eif-1a-OF2 Eukaryotic translation initiation factor 4C in Oryza sativa

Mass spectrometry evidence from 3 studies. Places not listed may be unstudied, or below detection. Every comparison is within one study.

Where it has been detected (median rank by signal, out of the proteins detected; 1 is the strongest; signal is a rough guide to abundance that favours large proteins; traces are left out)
  shoot	no. 2800 of 4300 (1 study)
  shoot (Oryza sativa with Rhizoctonia solani)	no. 2900 of 4300 (1 study)
  leaf	no. 4600 of 8200 (2 studies, 2300 to 6900)